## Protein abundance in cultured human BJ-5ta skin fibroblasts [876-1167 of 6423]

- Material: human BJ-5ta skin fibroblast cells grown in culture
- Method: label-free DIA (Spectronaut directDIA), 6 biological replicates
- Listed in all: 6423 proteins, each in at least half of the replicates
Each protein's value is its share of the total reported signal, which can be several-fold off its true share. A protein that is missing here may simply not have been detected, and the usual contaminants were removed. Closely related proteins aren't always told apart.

| gene | accession | protein name | abundance (%) |
| --- | --- | --- | --- |
| CRTAP | O75718 | Cartilage-associated protein | 0.018 |
| LTA4H | P09960 | Leukotriene A-4 hydrolase | 0.018 |
| ACAT1 | P24752 | Acetyl-CoA acetyltransferase, mitochondrial | 0.018 |
| NCOA5 | Q9HCD5 | Nuclear receptor coactivator 5 | 0.018 |
| CHD4 | Q14839 | Chromodomain-helicase-DNA-binding protein 4 | 0.018 |
| EIF4E | P06730 | Eukaryotic translation initiation factor 4E | 0.018 |
| ARMC9 | Q7Z3E5 | LisH domain-containing protein ARMC9 | 0.017 |
| SMC2 | O95347 | Structural maintenance of chromosomes protein 2 | 0.017 |
| TWF1 | Q12792 | Twinfilin-1 | 0.017 |
| IPO4 | Q8TEX9 | Importin-4 | 0.017 |
| AP1B1 | Q10567 | AP-1 complex subunit beta-1 | 0.017 |
| RRM1 | P23921 | Ribonucleoside-diphosphate reductase large subunit | 0.017 |
| SON | P18583 | Protein SON | 0.017 |
| UQCRC2 | P22695 | Cytochrome b-c1 complex subunit 2, mitochondrial | 0.017 |
| PFKL | P17858 | ATP-dependent 6-phosphofructokinase, liver type | 0.017 |
| NSUN2 | Q08J23 | RNA cytosine C(5)-methyltransferase NSUN2 | 0.017 |
| ALCAM | Q13740 | CD166 antigen | 0.017 |
| AKAP12 | Q02952 | A-kinase anchor protein 12 | 0.017 |
| NUDT21 | O43809 | Cleavage and polyadenylation specificity factor subunit 5 | 0.017 |
| EIF2A | Q9BY44 | Eukaryotic translation initiation factor 2A | 0.017 |
| DLST | P36957 | Dihydrolipoyllysine-residue succinyltransferase component of 2-oxoglutarate dehydrogenase complex, mitochondrial | 0.017 |
| BTF3 | P20290 | Transcription factor BTF3 | 0.017 |
| NPC2 | P61916 | NPC intracellular cholesterol transporter 2 | 0.017 |
| PAK2 | Q13177 | Serine/threonine-protein kinase PAK 2 | 0.017 |
| NEXN | Q0ZGT2 | Nexilin | 0.017 |
| KPNA4 | O00629 | Importin subunit alpha-3 | 0.017 |
| PDHA1 | P08559 | Pyruvate dehydrogenase E1 component subunit alpha, somatic form, mitochondrial | 0.017 |
| EIF3M | Q7L2H7 | Eukaryotic translation initiation factor 3 subunit M | 0.017 |
| GOLGA3 | Q08378 | Golgin subfamily A member 3 | 0.017 |
| GLG1 | Q92896 | Golgi apparatus protein 1 | 0.017 |
| PREP | P48147 | Prolyl endopeptidase | 0.017 |
| SNX1 | Q13596 | Sorting nexin-1 | 0.017 |
| SSR4 | P51571 | Translocon-associated protein subunit delta | 0.017 |
| RPS29 | P62273 | Small ribosomal subunit protein uS14 | 0.017 |
| HNRNPA0 | Q13151 | Heterogeneous nuclear ribonucleoprotein A0 | 0.017 |
| CBR3 | O75828 | Carbonyl reductase [NADPH] 3 | 0.017 |
| TXNDC12 | O95881 | Thioredoxin domain-containing protein 12 | 0.017 |
| BAG2 | O95816 | BAG family molecular chaperone regulator 2 | 0.017 |
| DDX19A | Q9NUU7 | ATP-dependent RNA helicase DDX19A | 0.016 |
| TOP2B | Q02880 | DNA topoisomerase 2-beta | 0.016 |
| TIMP3 | P35625 | Metalloproteinase inhibitor 3 | 0.016 |
| RAB3B | P20337 | Ras-related protein Rab-3B | 0.016 |
| IGFBP5 | P24593 | Insulin-like growth factor-binding protein 5 | 0.016 |
| NAGK | Q9UJ70 | N-acetyl-D-glucosamine kinase | 0.016 |
| SRRT | Q9BXP5 | Serrate RNA effector molecule homolog | 0.016 |
| ECHS1 | P30084 | Enoyl-CoA hydratase, mitochondrial | 0.016 |
| PDCD5 | O14737 | Programmed cell death protein 5 | 0.016 |
| MANF | P55145 | Mesencephalic astrocyte-derived neurotrophic factor | 0.016 |
| TAF15 | Q92804 | TATA-binding protein-associated factor 2N | 0.016 |
| ANP32A | P39687 | Acidic leucine-rich nuclear phosphoprotein 32 family member A | 0.016 |
| PACSIN2 | Q9UNF0 | Protein kinase C and casein kinase substrate in neurons protein 2 | 0.016 |
| JPT2 | Q9H910 | Jupiter microtubule associated homolog 2 | 0.016 |
| PRRC2C | Q9Y520 | Protein PRRC2C | 0.016 |
| DYNC1LI1 | Q9Y6G9 | Cytoplasmic dynein 1 light intermediate chain 1 | 0.016 |
| AP3D1 | O14617 | AP-3 complex subunit delta-1 | 0.016 |
| PFN2 | P35080 | Profilin-2 | 0.016 |
| AAK1 | Q2M2I8 | AP2-associated protein kinase 1 | 0.016 |
| JPT1 | Q9UK76 | Jupiter microtubule associated homolog 1 | 0.016 |
| PRKAR2A | P13861 | cAMP-dependent protein kinase type II-alpha regulatory subunit | 0.016 |
| SEC13 | P55735 | Protein SEC13 homolog | 0.016 |
| SH3BP4 | Q9P0V3 | SH3 domain-binding protein 4 | 0.016 |
| OTUB1 | Q96FW1 | Ubiquitin thioesterase OTUB1 | 0.016 |
| PPP1R7 | Q15435 | Protein phosphatase 1 regulatory subunit 7 | 0.016 |
| APEH | P13798 | Acylamino-acid-releasing enzyme | 0.016 |
| PARP4 | Q9UKK3 | Protein mono-ADP-ribosyltransferase PARP4 | 0.016 |
| ACSL3 | O95573 | Fatty acid CoA ligase Acsl3 | 0.016 |
| RAB14 | P61106 | Ras-related protein Rab-14 | 0.016 |
| CPNE1 | Q99829 | Copine-1 | 0.016 |
| ACO2 | Q99798 | Aconitate hydratase, mitochondrial | 0.016 |
| COPS4 | Q9BT78 | COP9 signalosome complex subunit 4 | 0.016 |
| DIAPH1 | O60610 | Protein diaphanous homolog 1 | 0.016 |
| NUP98 | P52948 | Nuclear pore complex protein Nup98-Nup96 | 0.016 |
| BCLAF1 | Q9NYF8 | Bcl-2-associated transcription factor 1 | 0.016 |
| FKBP3 | Q00688 | Peptidyl-prolyl cis-trans isomerase FKBP3 | 0.016 |
| EHD4 | Q9H223 | EH domain-containing protein 4 | 0.016 |
| PEPD | P12955 | Xaa-Pro dipeptidase | 0.016 |
| SARNP | P82979 | SAP domain-containing ribonucleoprotein | 0.016 |
| H1-0 | P07305 | Histone H1.0 | 0.016 |
| RBM3 | P98179 | RNA-binding protein 3 | 0.016 |
| NANS | Q9NR45 | N-acetylneuraminate-9-phosphate synthase | 0.016 |
| SERPINB2 | P05120 | Plasminogen activator inhibitor 2 | 0.016 |
| NUCB1 | Q02818 | Nucleobindin-1 | 0.016 |
| NUCB2 | P80303 | Nucleobindin-2 | 0.016 |
| ANLN | Q9NQW6 | Anillin | 0.016 |
| USP9X | Q93008 | Ubiquitin carboxyl-terminal hydrolase 9X | 0.016 |
| POLA1 | P09884 | DNA polymerase alpha catalytic subunit | 0.016 |
| LRRFIP1 | Q32MZ4 | Leucine-rich repeat flightless-interacting protein 1 | 0.016 |
| PPM1G | O15355 | Protein phosphatase 1G | 0.016 |
| VTA1 | Q9NP79 | Vacuolar protein sorting-associated protein VTA1 homolog | 0.016 |
| DBI | P07108 | Acyl-CoA-binding protein | 0.016 |
| SQSTM1 | Q13501 | Sequestosome-1 | 0.015 |
| SBDS | Q9Y3A5 | Ribosome maturation protein SBDS | 0.015 |
| RAI14 | Q9P0K7 | Ankycorbin | 0.015 |
| ERO1A | Q96HE7 | ERO1-like protein alpha | 0.015 |
| NOP58 | Q9Y2X3 | Nucleolar protein 58 | 0.015 |
| CAT | P04040 | Catalase | 0.015 |
| AP1G1 | O43747 | AP-1 complex subunit gamma-1 | 0.015 |
| DDT | P30046 | D-dopachrome decarboxylase | 0.015 |
| TCOF1 | Q13428 | Treacle protein | 0.015 |
| RIC8A | Q9NPQ8 | Chaperone Ric-8A | 0.015 |
| SNRPG | P62308 | Small nuclear ribonucleoprotein G | 0.015 |
| SMC4 | Q9NTJ3 | Structural maintenance of chromosomes protein 4 | 0.015 |
| CD151 | P48509 | CD151 antigen | 0.015 |
| DTYMK | P23919 | Thymidylate kinase | 0.015 |
| DNAJA1 | P31689 | DnaJ homolog subfamily A member 1 | 0.015 |
| TARDBP | Q13148 | TAR DNA-binding protein 43 | 0.015 |
| NOLC1 | Q14978 | Nucleolar and coiled-body phosphoprotein 1 | 0.015 |
| GTF2I | P78347 | General transcription factor II-I | 0.015 |
| SEC23B | Q15437 | Protein transport protein Sec23B | 0.015 |
| RAB18 | Q9NP72 | Ras-related protein Rab-18 | 0.015 |
| PSMB3 | P49720 | Proteasome subunit beta type-3 | 0.015 |
| NSFL1C | Q9UNZ2 | NSFL1 cofactor p47 | 0.015 |
| ADK | P55263 | Adenosine kinase | 0.015 |
| GLRX3 | O76003 | Glutaredoxin-3 | 0.015 |
| IGF2 | P01344 | Insulin-like growth factor 2 | 0.015 |
| NOP56 | O00567 | Nucleolar protein 56 | 0.015 |
| ATL3 | Q6DD88 | Atlastin-3 | 0.015 |
| SAE1 | Q9UBE0 | SUMO-activating enzyme subunit 1 | 0.015 |
| YAP1 | P46937 | Transcriptional coactivator YAP1 | 0.015 |
| ADSS2 | P30520 | Adenylosuccinate synthetase isozyme 2 | 0.015 |
| SMC3 | Q9UQE7 | Structural maintenance of chromosomes protein 3 | 0.015 |
| GLOD4 | Q9HC38 | Glyoxalase domain-containing protein 4 | 0.015 |
| ADRM1 | Q16186 | Proteasomal ubiquitin receptor ADRM1 | 0.015 |
| SNX6 | Q9UNH7 | Sorting nexin-6 | 0.015 |
| ACSL4 | O60488 | Long-chain-fatty-acid--CoA ligase 4 | 0.015 |
| ENSP00000264107.7 | ENSP00000264107.7 |  | 0.015 |
| HDAC2 | Q92769 | Histone deacetylase 2 | 0.015 |
| PSMD14 | O00487 | 26S proteasome non-ATPase regulatory subunit 14 | 0.015 |
| ASS1 | P00966 | Argininosuccinate synthase | 0.015 |
| DNMT1 | P26358 | DNA (cytosine-5)-methyltransferase 1 | 0.015 |
| ACBD3 | Q9H3P7 | Golgi resident protein GCP60 | 0.015 |
| HGS | O14964 | Hepatocyte growth factor-regulated tyrosine kinase substrate | 0.015 |
| CBX3 | Q13185 | Chromobox protein homolog 3 | 0.015 |
| BLVRB | P30043 | Flavin reductase (NADPH) | 0.015 |
| ROCK2 | O75116 | Rho-associated protein kinase 2 | 0.015 |
| DOCK7 | Q96N67 | Dedicator of cytokinesis protein 7 | 0.015 |
| ELOC | Q15369 | Elongin-C | 0.015 |
| ELOB | Q15370 | Elongin-B | 0.015 |
| EFHD2 | Q96C19 | EF-hand domain-containing protein D2 | 0.014 |
| SERPINB8 | P50452 | Serpin B8 | 0.014 |
| SAR1B | Q9Y6B6 | Small COPII coat GTPase SAR1B | 0.014 |
| TPP1 | O14773 | Tripeptidyl-peptidase 1 | 0.014 |
| UBQLN1 | Q9UMX0 | Ubiquilin-1 | 0.014 |
| ENSP00000378729.3 | ENSP00000378729.3 |  | 0.014 |
| TMED10 | P49755 | Transmembrane emp24 domain-containing protein 10 | 0.014 |
| PSMB7 | Q99436 | Proteasome subunit beta type-7 | 0.014 |
| DDX42 | Q86XP3 | ATP-dependent RNA helicase DDX42 | 0.014 |
| TERT | O14746 | Telomerase reverse transcriptase | 0.014 |
| ARHGEF1 | Q92888 | Rho guanine nucleotide exchange factor 1 | 0.014 |
| H2AZ1/H2AZ2 | P0C0S5 | Histone H2A.Z | 0.014 |
| BOLA2 | Q9H3K6 | BolA-like protein 2 | 0.014 |
| PDHB | P11177 | Pyruvate dehydrogenase E1 component subunit beta, mitochondrial | 0.014 |
| SMC1A | Q14683 | Structural maintenance of chromosomes protein 1A | 0.014 |
| CLIP1 | P30622 | CAP-Gly domain-containing linker protein 1 | 0.014 |
| TP53BP1 | Q12888 | TP53-binding protein 1 | 0.014 |
| TRAP1 | Q12931 | Heat shock protein 75 kDa, mitochondrial | 0.014 |
| TJP1 | Q07157 | Tight junction protein 1 | 0.014 |
| ENSP00000465139.1 | ENSP00000465139.1 |  | 0.014 |
| ASPM | Q8IZT6 | Abnormal spindle-like microcephaly-associated protein | 0.014 |
| SYMPK | Q92797 | Symplekin | 0.014 |
| TBCB | Q99426 | Tubulin-folding cofactor B | 0.014 |
| APRT | P07741 | Adenine phosphoribosyltransferase | 0.014 |
| RPS4Y1 | P22090 | Small ribosomal subunit protein eS4, Y isoform 1 | 0.014 |
| RAB1B | Q9H0U4 | Ras-related protein Rab-1B | 0.014 |
| CHORDC1 | Q9UHD1 | Cysteine and histidine-rich domain-containing protein 1 | 0.014 |
| PPFIBP1 | Q86W92 | Liprin-beta-1 | 0.014 |
| BCAP31 | P51572 | B-cell receptor-associated protein 31 | 0.014 |
| EHD3 | Q9NZN3 | EH domain-containing protein 3 | 0.014 |
| COPS2 | P61201 | COP9 signalosome complex subunit 2 | 0.014 |
| PPP1CB | P62140 | Serine/threonine-protein phosphatase PP1-beta catalytic subunit | 0.014 |
| ARPC1B | O15143 | Actin-related protein 2/3 complex subunit 1B | 0.014 |
| SMARCC2 | Q8TAQ2 | SWI/SNF complex subunit SMARCC2 | 0.014 |
| SNRPA1 | P09661 | U2 small nuclear ribonucleoprotein A' | 0.014 |
| SPARC | P09486 | SPARC | 0.014 |
| COX5B | P10606 | Cytochrome c oxidase subunit 5B, mitochondrial | 0.014 |
| XPNPEP1 | Q9NQW7 | Xaa-Pro aminopeptidase 1 | 0.014 |
| SNRPA | P09012 | U1 small nuclear ribonucleoprotein A | 0.014 |
| PFDN2 | Q9UHV9 | Prefoldin subunit 2 | 0.013 |
| AHCTF1 | Q8WYP5 | Protein ELYS | 0.013 |
| IMPDH1 | P20839 | Inosine-5'-monophosphate dehydrogenase 1 | 0.013 |
| COPZ1 | P61923 | Coatomer subunit zeta-1 | 0.013 |
| MKI67 | P46013 | Proliferation marker protein Ki-67 | 0.013 |
| RBM39 | Q14498 | RNA-binding protein 39 | 0.013 |
| PGM2 | Q96G03 | Phosphopentomutase | 0.013 |
| DYNLRB1 | Q9NP97 | Dynein light chain roadblock-type 1 | 0.013 |
| UNC45A | Q9H3U1 | Protein unc-45 homolog A | 0.013 |
| SCFD1 | Q8WVM8 | Sec1 family domain-containing protein 1 | 0.013 |
| SNU13 | P55769 | NHP2-like protein 1 | 0.013 |
| MTPN | P58546 | Myotrophin | 0.013 |
| RAD23A | P54725 | UV excision repair protein RAD23 homolog A | 0.013 |
| NMT1 | P30419 | Glycylpeptide N-tetradecanoyltransferase 1 | 0.013 |
| VPS29 | Q9UBQ0 | Vacuolar protein sorting-associated protein 29 | 0.013 |
| STT3A | P46977 | Dolichyl-diphosphooligosaccharide--protein glycosyltransferase subunit STT3A | 0.013 |
| TRIP6 | Q15654 | Thyroid receptor-interacting protein 6 | 0.013 |
| ERLIN2 | O94905 | Erlin-2 | 0.013 |
| ATXN10 | Q9UBB4 | Ataxin-10 | 0.013 |
| B2M | P61769 | Beta-2-microglobulin | 0.013 |
| XRN2 | Q9H0D6 | 5'-3' exoribonuclease 2 | 0.013 |
| TCERG1 | O14776 | Transcription elongation regulator 1 | 0.013 |
| UROD | P06132 | Uroporphyrinogen decarboxylase | 0.013 |
| COL18A1 | P39060 | Collagen alpha-1(XVIII) chain | 0.013 |
| HPCAL1 | P37235 | Hippocalcin-like protein 1 | 0.013 |
| FXR1 | P51114 | RNA-binding protein FXR1 | 0.013 |
| MYG1 | Q9HB07 | MYG1 exonuclease | 0.013 |
| COX4I1 | P13073 | Cytochrome c oxidase subunit 4 isoform 1, mitochondrial | 0.013 |
| RCC2 | Q9P258 | Protein RCC2 | 0.013 |
| HSD17B10 | Q99714 | 3-hydroxyacyl-CoA dehydrogenase type-2 | 0.013 |
| GTF2B | Q00403 | Transcription initiation factor IIB | 0.013 |
| NRDC | O43847 | Nardilysin | 0.013 |
| ADI1 | Q9BV57 | Acireductone dioxygenase | 0.013 |
| DNAJC7 | Q99615 | DnaJ homolog subfamily C member 7 | 0.013 |
| FEN1 | P39748 | Flap endonuclease 1 | 0.013 |
| CD248 | Q9HCU0 | Endosialin | 0.013 |
| OXSR1 | O95747 | Serine/threonine-protein kinase OSR1 | 0.013 |
| EIF1 | P41567 | Eukaryotic translation initiation factor 1 | 0.013 |
| RPA1 | P27694 | Replication protein A 70 kDa DNA-binding subunit | 0.013 |
| SRSF11 | Q05519 | Serine/arginine-rich splicing factor 11 | 0.013 |
| PGRMC1 | O00264 | Membrane-associated progesterone receptor component 1 | 0.013 |
| SERPINB1 | P30740 | Leukocyte elastase inhibitor | 0.013 |
| FGF2 | P09038 | Fibroblast growth factor 2 | 0.013 |
| DNAJA2 | O60884 | DnaJ homolog subfamily A member 2 | 0.013 |
| COLGALT1 | Q8NBJ5 | Procollagen galactosyltransferase 1 | 0.013 |
| CNOT1 | A5YKK6 | CCR4-NOT transcription complex subunit 1 | 0.013 |
| GTPBP4 | Q9BZE4 | GTP-binding protein 4 | 0.013 |
| TXLNA | P40222 | Alpha-taxilin | 0.013 |
| LIMS1 | P48059 | LIM and senescent cell antigen-like-containing domain protein 1 | 0.013 |
| EIF2AK2 | P19525 | Interferon-induced, double-stranded RNA-activated protein kinase | 0.013 |
| ATP1B3 | P54709 | Sodium/potassium-transporting ATPase subunit beta-3 | 0.013 |
| NAMPT | P43490 | Nicotinamide phosphoribosyltransferase | 0.013 |
| PTGS1 | P23219 | Prostaglandin G/H synthase 1 | 0.013 |
| TMEM43 | Q9BTV4 | Transmembrane protein 43 | 0.013 |
| RBM4 | Q9BWF3 | RNA-binding protein 4 | 0.013 |
| ABCF3 | Q9NUQ8 | ATP-binding cassette sub-family F member 3 | 0.013 |
| EDC4 | Q6P2E9 | Enhancer of mRNA-decapping protein 4 | 0.013 |
| DAB2 | P98082 | Disabled homolog 2 | 0.013 |
| LMAN2 | Q12907 | Vesicular integral-membrane protein VIP36 | 0.012 |
| TTK | P33981 | Dual specificity protein kinase TTK | 0.012 |
| PCK2 | Q16822 | Phosphoenolpyruvate carboxykinase [GTP], mitochondrial | 0.012 |
| TRIO | O75962 | Triple functional domain protein | 0.012 |
| ASCC3 | Q8N3C0 | Activating signal cointegrator 1 complex subunit 3 | 0.012 |
| PML | P29590 | Protein PML | 0.012 |
| PDXK | O00764 | Pyridoxal kinase | 0.012 |
| SRP54 | P61011 | Signal recognition particle subunit SRP54 | 0.012 |
| GOLGA4 | Q13439 | Golgin subfamily A member 4 | 0.012 |
| PTPN11 | Q06124 | Tyrosine-protein phosphatase non-receptor type 11 | 0.012 |
| SRPRA | P08240 | Signal recognition particle receptor subunit alpha | 0.012 |
| IDH3A | P50213 | Isocitrate dehydrogenase [NAD] subunit alpha, mitochondrial | 0.012 |
| GNG12 | Q9UBI6 | Guanine nucleotide-binding protein G(I)/G(S)/G(O) subunit gamma-12 | 0.012 |
| SART1 | O43290 | U4/U6.U5 tri-snRNP-associated protein 1 | 0.012 |
| ARHGEF2 | Q92974 | Rho guanine nucleotide exchange factor 2 | 0.012 |
| IGF2BP2 | Q9Y6M1 | Insulin-like growth factor 2 mRNA-binding protein 2 | 0.012 |
| EIF3K | Q9UBQ5 | Eukaryotic translation initiation factor 3 subunit K | 0.012 |
| GBP1 | P32455 | Guanylate-binding protein 1 | 0.012 |
| SUMO2 | P61956 | Small ubiquitin-related modifier 2 | 0.012 |
| NCAPD2 | Q15021 | Condensin complex subunit 1 | 0.012 |
| PDCD11 | Q14690 | Protein RRP5 homolog | 0.012 |
| VPS26A | O75436 | Vacuolar protein sorting-associated protein 26A | 0.012 |
| MT-CO2 | P00403 | Cytochrome c oxidase subunit 2 | 0.012 |
| MBNL1 | Q9NR56 | Muscleblind-like protein 1 | 0.012 |
| OCC1 | Q8TAD7 | Overexpressed in colon carcinoma 1 protein | 0.012 |
| HECTD1 | Q9ULT8 | E3 ubiquitin-protein ligase HECTD1 | 0.012 |
| AP1M1 | Q9BXS5 | AP-1 complex subunit mu-1 | 0.012 |
| PDAP1 | Q13442 | 28 kDa heat- and acid-stable phosphoprotein | 0.012 |
| PAPSS1 | O43252 | Bifunctional 3'-phosphoadenosine 5'-phosphosulfate synthase 1 | 0.012 |
| RAB3GAP1 | Q15042 | Rab3 GTPase-activating protein catalytic subunit | 0.012 |
| NUP133 | Q8WUM0 | Nuclear pore complex protein Nup133 | 0.012 |
| NOP2 | P46087 | 28S rRNA (cytosine(4447)-C(5))-methyltransferase | 0.012 |
| AK2 | P54819 | Adenylate kinase 2, mitochondrial | 0.012 |
| ATP6V0D1 | P61421 | V-type proton ATPase subunit d 1 | 0.012 |
| HSD17B7 | P56937 | 3-keto-steroid reductase/17-beta-hydroxysteroid dehydrogenase 7 | 0.012 |
| FAH | P16930 | Fumarylacetoacetase | 0.012 |
| GMFB | P60983 | Glia maturation factor beta | 0.012 |
| TRIM25 | Q14258 | E3 ubiquitin/ISG15 ligase TRIM25 | 0.012 |
| TRA2B | P62995 | Transformer-2 protein homolog beta | 0.012 |
| SEC61A1 | P61619 | Protein transport protein Sec61 subunit alpha isoform 1 | 0.012 |
| HARS2 | P49590 | Histidine--tRNA ligase, mitochondrial | 0.012 |
| SH3KBP1 | Q96B97 | SH3 domain-containing kinase-binding protein 1 | 0.012 |
| CTBP1 | Q13363 | C-terminal-binding protein 1 | 0.012 |
| SMU1 | Q2TAY7 | WD40 repeat-containing protein SMU1 | 0.012 |
| STAU1 | O95793 | Double-stranded RNA-binding protein Staufen homolog 1 | 0.012 |
| PRMT5 | O14744 | Protein arginine N-methyltransferase 5 | 0.012 |
| SQOR | Q9Y6N5 | Sulfide:quinone oxidoreductase, mitochondrial | 0.012 |
| HOOK3 | Q86VS8 | Protein Hook homolog 3 | 0.012 |
| DNAJB11 | Q9UBS4 | DnaJ homolog subfamily B member 11 | 0.012 |
| AMPD2 | Q01433 | AMP deaminase 2 | 0.012 |
| CDK11B | P21127 | Cyclin-dependent kinase 11B | 0.012 |
| EPHA2 | P29317 | Ephrin type-A receptor 2 | 0.012 |
| DIS3 | Q9Y2L1 | Exosome complex exonuclease RRP44 | 0.012 |
| PICALM | Q13492 | Phosphatidylinositol-binding clathrin assembly protein | 0.012 |
| ITGAV | P06756 | Integrin alpha-V | 0.012 |
| PGM1 | P36871 | Phosphoglucomutase-1 | 0.012 |
| CEP97 | Q8IW35 | Centrosomal protein of 97 kDa | 0.012 |